## ASAH1 Uncharacterized protein, Oryctolagus cuniculus

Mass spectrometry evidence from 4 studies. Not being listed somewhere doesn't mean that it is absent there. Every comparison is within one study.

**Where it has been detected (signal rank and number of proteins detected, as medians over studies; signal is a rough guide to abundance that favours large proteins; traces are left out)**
• heart left ventricle: rank 650 of 4300 (1 study)
• seminal plasma: rank 270 of 390 (1 study)
• liver: rank 440 of 800 (2 studies, 420 to 450)